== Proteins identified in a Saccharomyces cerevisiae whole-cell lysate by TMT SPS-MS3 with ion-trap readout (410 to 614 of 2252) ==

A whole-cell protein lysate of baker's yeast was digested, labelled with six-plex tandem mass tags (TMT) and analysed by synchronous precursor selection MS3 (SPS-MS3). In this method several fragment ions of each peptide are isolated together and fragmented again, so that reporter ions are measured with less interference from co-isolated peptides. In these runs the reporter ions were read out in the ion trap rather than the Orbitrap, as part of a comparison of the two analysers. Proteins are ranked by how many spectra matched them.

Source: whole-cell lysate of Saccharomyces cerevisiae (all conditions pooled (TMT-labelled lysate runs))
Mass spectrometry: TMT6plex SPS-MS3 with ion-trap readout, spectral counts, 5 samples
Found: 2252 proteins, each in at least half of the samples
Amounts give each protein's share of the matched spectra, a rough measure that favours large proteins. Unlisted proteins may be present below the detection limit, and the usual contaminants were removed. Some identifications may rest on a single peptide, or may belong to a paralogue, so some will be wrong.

410. YGR130C (Uncharacterized protein YGR130C) [P53278]; 0.071%
411. GET3 (ATPase GET3) [Q12154]; 0.071%
412. KRE2 (Glycolipid 2-alpha-mannosyltransferase) [P27809]; 0.071%
413. RPS13 (Small ribosomal subunit protein uS15) [P05756]; 0.071%
414. GLR1 (Glutathione reductase) [P41921]; 0.07%
415. CIT1 (Citrate synthase, mitochondrial) [P00890]; 0.07%
416. SUI3 (Eukaryotic translation initiation factor 2 subunit beta) [P09064]; 0.069%
417. YER156C (MYG1 protein YER156C) [P40093]; 0.069%
418. DLD3 (D-2-hydroxyglutarate--pyruvate transhydrogenase DLD3) [P39976]; 0.069%
419. ALD4 (Potassium-activated aldehyde dehydrogenase, mitochondrial) [P46367]; 0.069%
420. DPM1 (Dolichol-phosphate mannosyltransferase) [P14020]; 0.069%
421. HSP26 (Heat shock protein 26) [P15992]; 0.069%
422. GCN20 (Protein GCN20) [P43535]; 0.069%
423. CPR3 (Peptidyl-prolyl cis-trans isomerase C, mitochondrial) [P25719]; 0.068%
424. UGA1 (4-aminobutyrate aminotransferase) [P17649]; 0.068%
425. YMR027W (Damage-control phosphatase YMR027W) [Q04371]; 0.068%
426. CRP1 (Cruciform DNA-recognizing protein 1) [P38845]; 0.068%
427. YBL072C (RPS8A SGDID:S000000168, Chr II from 89123-88521, reverse complement, Verified ORF, "Protein component of the small (40S) ribosomal subunit); 0.068%
428. GLY1 (Low specificity L-threonine aldolase) [P37303]; 0.068%
429. RVS161 (Reduced viability upon starvation protein 161) [P25343]; 0.068%
430. RPN5 (26S proteasome regulatory subunit RPN5) [Q12250]; 0.068%
431. ABF2 (ARS-binding factor 2, mitochondrial) [Q02486]; 0.068%
432. VMA10 (V-type proton ATPase subunit G) [P48836]; 0.068%
433. SCS2 (Vesicle-associated membrane protein-associated protein SCS2) [P40075]; 0.068%
434. TIM44 (Mitochondrial import inner membrane translocase subunit TIM44) [Q01852]; 0.068%
435. SEC4 (Ras-related protein SEC4) [P07560]; 0.068%
436. RPS0A (Small ribosomal subunit protein uS2A) [P32905]; 0.067%, found in 4 of 5
437. GSP1/GSP2 (GTP-binding nuclear protein GSP1/CNR1) [P32835]; 0.067%
438. MAP2 (Methionine aminopeptidase 2) [P38174]; 0.067%
439. CDC12 (Cell division control protein 12) [P32468]; 0.067%
440. EBP2 (rRNA-processing protein EBP2) [P36049]; 0.067%
441. SPN1 (Transcription factor SPN1) [Q06505]; 0.067%
442. PUF6 (Pumilio homology domain family member 6) [Q04373]; 0.066%
443. RPL16A (Large ribosomal subunit protein uL13A) [P26784]; 0.066%
444. DEF1 (RNA polymerase II degradation factor 1) [P35732]; 0.066%
445. HHF1 (Histone H4) [P02309]; 0.066%
446. SEC63 (Protein translocation protein SEC63) [P14906]; 0.066%
447. URA4 (Dihydroorotase) [P20051]; 0.066%
448. SGT2 (Small glutamine-rich tetratricopeptide repeat-containing protein 2) [Q12118]; 0.066%
449. HIS1 (ATP phosphoribosyltransferase) [P00498]; 0.066%
450. SLA2 (Protein SLA2) [P33338]; 0.066%
451. IST2 (Increased sodium tolerance protein 2) [P38250]; 0.066%
452. RPN6 (26S proteasome regulatory subunit RPN6) [Q12377]; 0.066%
453. RPT3 (26S proteasome regulatory subunit 6B homolog) [P33298]; 0.066%
454. MIA40 (Mitochondrial intermembrane space import and assembly protein 40) [P36046]; 0.066%
455. PEP4 (Saccharopepsin) [P07267]; 0.065%
456. BAT1 (Branched-chain-amino-acid aminotransferase, mitochondrial) [P38891]; 0.065%
457. YOL098C (Uncharacterized protein YOL098C) [Q12496]; 0.065%
458. GPD1 (Glycerol-3-phosphate dehydrogenase [NAD(+)] 1) [Q00055]; 0.064%
459. ARP3 (Actin-related protein 3) [P47117]; 0.064%
460. TPA1 (Prolyl 3,4-dihydroxylase TPA1) [P40032]; 0.064%
461. EMI2 (Putative glucokinase-2) [Q04409]; 0.064%
462. TIF4632 (Eukaryotic initiation factor 4F subunit p130) [P39936]; 0.064%
463. RPL13B (Large ribosomal subunit protein eL13B) [P40212]; 0.064%, found in 3 of 5
464. RVS167 (Reduced viability upon starvation protein 167) [P39743]; 0.064%
465. YPK1 (Serine/threonine-protein kinase YPK1) [P12688]; 0.064%
466. SCL1 (Proteasome subunit alpha type-1) [P21243]; 0.064%
467. SRV2 (Adenylyl cyclase-associated protein) [P17555]; 0.064%
468. TIF35 (Eukaryotic translation initiation factor 3 subunit G) [Q04067]; 0.064%
469. PMT4 (Dolichyl-phosphate-mannose--protein mannosyltransferase 4) [P46971]; 0.064%
470. ZPR1 (Zinc finger chaperone ZPR1) [P53303]; 0.063%
471. YNR021W (UPF0674 endoplasmic reticulum membrane protein YNR021W) [P53723]; 0.063%
472. RPL21A/RPL21B (Large ribosomal subunit protein eL21A) [Q02753]; 0.063%, found in 4 of 5
473. SFB3 (SED5-binding protein 3) [P38810]; 0.063%
474. CTR1 (Copper transport protein CTR1) [P49573]; 0.063%
475. BEM2 (GTPase-activating protein BEM2/IPL2) [P39960]; 0.063%
476. RPT6 (26S proteasome regulatory subunit 8 homolog) [Q01939]; 0.062%
477. SXM1 (Importin beta SMX1) [Q04175]; 0.062%
478. RPS25A/RPS25B (Small ribosomal subunit protein eS25A) [Q3E792]; 0.062%
479. YHB1 (Flavohemoprotein) [P39676]; 0.062%
480. YNL134C (Uncharacterized protein YNL134C) [P53912]; 0.062%
481. RPL31A (Large ribosomal subunit protein eL31A) [P0C2H8]; 0.062%
482. HEK2 (Heterogeneous nuclear rnp K-like protein 2) [P38199]; 0.062%
483. LSB3 (LAS seventeen-binding protein 3) [P43603]; 0.062%
484. STH1 (Nuclear protein STH1/NPS1) [P32597]; 0.062%
485. SUI2 (Eukaryotic translation initiation factor 2 subunit alpha) [P20459]; 0.062%
486. RPS21B/RPS21A (Small ribosomal subunit protein eS21B) [Q3E754]; 0.062%
487. MIR1 (Mitochondrial phosphate carrier protein) [P23641]; 0.062%
488. STE23 (A-factor-processing enzyme) [Q06010]; 0.062%
489. RPC40 (DNA-directed RNA polymerases I and III subunit RPAC1) [P07703]; 0.061%
490. SLA1 (Actin cytoskeleton-regulatory complex protein SLA1) [P32790]; 0.061%
491. ALO1 (D-arabinono-1,4-lactone oxidase) [P54783]; 0.061%
492. RPN11 (Ubiquitin carboxyl-terminal hydrolase RPN11) [P43588]; 0.061%
493. HSP42 (Heat shock protein 42) [Q12329]; 0.061%
494. TPS1 (Alpha,alpha-trehalose-phosphate synthase [UDP-forming] 56 kDa subunit) [Q00764]; 0.061%
495. UFD2 (E4 ubiquitin-protein ligase UFD2) [P54860]; 0.061%
496. YLR179C (Uncharacterized protein YLR179C) [Q06252]; 0.061%
497. STO1 (Nuclear cap-binding protein complex subunit 1) [P34160]; 0.061%
498. LYS1 (Saccharopine dehydrogenase [NAD(+), L-lysine-forming]) [P38998]; 0.061%
499. RPS15 (Small ribosomal subunit protein uS19) [Q01855]; 0.061%
500. CHA1 (Catabolic L-serine/threonine dehydratase) [P25379]; 0.06%
501. GSH2 (Glutathione synthetase GSH2) [Q08220]; 0.06%
502. DPH5 (Diphthine methyl ester synthase) [P32469]; 0.06%
503. VIP1 (Inositol hexakisphosphate and diphosphoinositol-pentakisphosphate kinase) [Q06685]; 0.06%
504. HTB2/HTB1 (Histone H2B.2) [P02294]; 0.059%
505. GDI1 (Rab GDP-dissociation inhibitor) [P39958]; 0.059%
506. IMD3 (Inosine-5'-monophosphate dehydrogenase 3) [P50095]; 0.059%
507. EHT1 (Medium-chain fatty acid ethyl ester synthase/esterase 2) [P38295]; 0.059%
508. CBR1 (NADH-cytochrome b5 reductase 1) [P38626]; 0.059%
509. NUG1 (Nuclear GTP-binding protein NUG1) [P40010]; 0.059%
510. RNR1 (Ribonucleoside-diphosphate reductase large chain 1) [P21524]; 0.059%
511. ISW1 (ISWI chromatin-remodeling complex ATPase ISW1) [P38144]; 0.059%
512. PRB1 (Cerevisin) [P09232]; 0.059%
513. COR1 (Cytochrome b-c1 complex subunit 1, mitochondrial) [P07256]; 0.059%
514. SRP54 (Signal recognition particle subunit SRP54) [P20424]; 0.059%
515. MRH1 (Protein MRH1) [Q12117]; 0.059%
516. RSC8 (Chromatin structure-remodeling complex protein RSC8) [P43609]; 0.059%
517. YBR056W (Uncharacterized glycosyl hydrolase YBR056W) [P38081]; 0.059%
518. UTP10 (U3 small nucleolar RNA-associated protein 10) [P42945]; 0.059%
519. RPL6A (Large ribosomal subunit protein eL6A) [Q02326]; 0.058%
520. YPT31 (GTP-binding protein YPT31/YPT8) [P38555]; 0.057%
521. TRR1 (Thioredoxin reductase 1) [P29509]; 0.057%
522. PIM1 (Lon protease homolog, mitochondrial) [P36775]; 0.057%
523. TIF11 (Eukaryotic translation initiation factor 1A) [P38912]; 0.057%
524. MLP1 (Protein MLP1) [Q02455]; 0.057%
525. PRD1 (Saccharolysin) [P25375]; 0.057%
526. EMP47 (Protein EMP47) [P43555]; 0.057%
527. MAK21 (Ribosome biogenesis protein MAK21) [Q12176]; 0.057%
528. BDH1 ((R,R)-butanediol dehydrogenase) [P39714]; 0.057%
529. HEM13 (Oxygen-dependent coproporphyrinogen-III oxidase) [P11353]; 0.057%
530. YPR1 (Aldehyde reductase YPR1) [Q12458]; 0.057%
531. FPR1 (FK506-binding protein 1) [P20081]; 0.057%
532. EGD2 (Nascent polypeptide-associated complex subunit alpha) [P38879]; 0.057%
533. SEC17 (Alpha-soluble NSF attachment protein) [P32602]; 0.057%
534. RPL11B/RPL11A (Large ribosomal subunit protein uL5B) [Q3E757]; 0.057%
535. CSR1 (Phosphatidylinositol transfer protein CSR1) [Q06705]; 0.056%
536. RPN7 (26S proteasome regulatory subunit RPN7) [Q06103]; 0.056%
537. CMD1 (Calmodulin) [P06787]; 0.056%
538. RPS12 (Small ribosomal subunit protein eS12) [P48589]; 0.055%
539. SEY1 (Protein SEY1) [Q99287]; 0.055%
540. PDB1 (Pyruvate dehydrogenase E1 component subunit beta, mitochondrial) [P32473]; 0.055%
541. IKI3 (Elongator complex protein 1) [Q06706]; 0.055%
542. AYR1 (NADPH-dependent 1-acyldihydroxyacetone phosphate reductase) [P40471]; 0.055%
543. PSP2 (Protein PSP2) [P50109]; 0.055%
544. SSA4 (Heat shock protein SSA4) [P22202]; 0.055%
545. LAP2 (Leucine aminopeptidase 2) [Q10740]; 0.055%
546. SHE10 (Outer spore wall assembly protein SHE10) [P53075]; 0.055%
547. ATP3 (ATP synthase subunit gamma, mitochondrial) [P38077]; 0.055%
548. MHP1 (MAP-homologous protein 1) [P43638]; 0.055%
549. SAR1 (Small COPII coat GTPase SAR1) [P20606]; 0.055%
550. ARO7 (Chorismate mutase) [P32178]; 0.054%
551. MVD1 (Diphosphomevalonate decarboxylase) [P32377]; 0.054%
552. UBP6 (Ubiquitin carboxyl-terminal hydrolase 6) [P43593]; 0.054%
553. PMT2 (Dolichyl-phosphate-mannose--protein mannosyltransferase 2) [P31382]; 0.054%
554. YMR315W (Uncharacterized protein YMR315W) [Q04869]; 0.054%
555. MCK1 (Protein kinase MCK1) [P21965]; 0.054%
556. CMK2 (Calcium/calmodulin-dependent protein kinase II) [P22517]; 0.054%
557. AHP1 (Peroxiredoxin AHP1) [P38013]; 0.054%
558. YHR141C; 0.054%
559. PUB1 (Nuclear and cytoplasmic polyadenylated RNA-binding protein PUB1) [P32588]; 0.054%
560. PRE5 (Proteasome subunit alpha type-6) [P40302]; 0.053%
561. ARO10 (Transaminated amino acid decarboxylase) [Q06408]; 0.053%
562. SRP72 (Signal recognition particle subunit SRP72) [P38688]; 0.053%
563. SYP1 (Suppressor of yeast profilin deletion) [P25623]; 0.052%
564. URB1 (Nucleolar pre-ribosomal-associated protein 1) [P34241]; 0.052%
565. HYR1 (Glutathione peroxidase-like peroxiredoxin HYR1) [P40581]; 0.052%
566. SER1 (Phosphoserine aminotransferase) [P33330]; 0.052%
567. SRM1 (Guanine nucleotide exchange factor SRM1) [P21827]; 0.052%
568. SER3 (D-3-phosphoglycerate dehydrogenase 1) [P40054]; 0.052%
569. CTR9 (RNA polymerase-associated protein CTR9) [P89105]; 0.052%
570. FUR1 (Uracil phosphoribosyltransferase) [P18562]; 0.052%
571. RPL34A/RPL34B (Large ribosomal subunit protein eL34A) [P87262]; 0.052%
572. PHO13 (4-nitrophenylphosphatase) [P19881]; 0.052%
573. HCR1 (Eukaryotic translation initiation factor 3 subunit J) [Q05775]; 0.052%
574. YBR053C (Uncharacterized protein YBR053C) [P38235]; 0.052%
575. KRR1 (KRR1 small subunit processome component) [P25586]; 0.052%
576. ERG9 (Squalene synthase ERG9) [P29704]; 0.052%
577. ENT3 (Epsin-3) [P47160]; 0.052%
578. YRB1 (Ran-specific GTPase-activating protein 1) [P41920]; 0.052%
579. RPT4 (26S proteasome subunit RPT4) [P53549]; 0.052%
580. TOM1 (E3 ubiquitin-protein ligase TOM1) [Q03280]; 0.052%
581. USO1 (Intracellular protein transport protein USO1) [P25386]; 0.051%
582. NDE1 (External NADH-ubiquinone oxidoreductase 1, mitochondrial) [P40215]; 0.051%
583. TRM1 (tRNA (guanine(26)-N(2))-dimethyltransferase, mitochondrial) [P15565]; 0.051%
584. HSP10 (10 kDa heat shock protein, mitochondrial) [P38910]; 0.05%
585. APT1 (Adenine phosphoribosyltransferase 1) [P49435]; 0.05%
586. SHB17 (Sedoheptulose 1,7-bisphosphatase) [P36136]; 0.05%
587. GRX2 (Glutaredoxin-2) [P17695]; 0.05%
588. TIM50 (Mitochondrial import inner membrane translocase subunit TIM50) [Q02776]; 0.05%
589. ILV6 (Acetolactate synthase small subunit, mitochondrial) [P25605]; 0.05%
590. PRO3 (Pyrroline-5-carboxylate reductase) [P32263]; 0.05%
591. IMD4 (Inosine-5'-monophosphate dehydrogenase 4) [P50094]; 0.05%
592. CCS1 (Superoxide dismutase 1 copper chaperone) [P40202]; 0.05%
593. KRI1 (Protein KRI1) [P42846]; 0.05%
594. YPT52 (GTP-binding protein YPT52) [P36018]; 0.05%
595. MDH1 (Malate dehydrogenase, mitochondrial) [P17505]; 0.05%
596. MAP1 (Methionine aminopeptidase 1) [Q01662]; 0.05%
597. VAC8 (Vacuolar protein 8) [P39968]; 0.05%
598. MSC7 (Putative aldehyde dehydrogenase-like protein YHR039C) [P38694]; 0.05%
599. IDH1 (Isocitrate dehydrogenase [NAD] subunit 1, mitochondrial) [P28834]; 0.05%
600. MLC1 (Myosin light chain 1) [P53141]; 0.05%
601. PRE10 (Probable proteasome subunit alpha type-7) [P21242]; 0.05%
602. PRX1 (Peroxiredoxin PRX1, mitochondrial) [P34227]; 0.05%
603. YKR018C (IML2-like protein YKR018C) [P36114]; 0.048%
604. PSE1 (Importin subunit beta-3) [P32337]; 0.048%
605. MAE1 (NAD-dependent malic enzyme, mitochondrial) [P36013]; 0.048%
606. PRE9 (Proteasome subunit alpha type-3) [P23638]; 0.048%
607. SBP1 (Single-stranded nucleic acid-binding protein) [P10080]; 0.048%
608. SEC13 (Protein transport protein SEC13) [Q04491]; 0.048%
609. NAN1 (NET1-associated nuclear protein 1) [Q02931]; 0.048%
610. DHH1 (ATP-dependent RNA helicase DHH1) [P39517]; 0.048%
611. SBA1 (Co-chaperone protein SBA1) [P28707]; 0.048%
612. URA6 (Uridylate kinase) [P15700]; 0.048%
613. VMA8 (V-type proton ATPase subunit D) [P32610]; 0.048%
614. KTR1 (Alpha-1,2 mannosyltransferase KTR1) [P27810]; 0.048%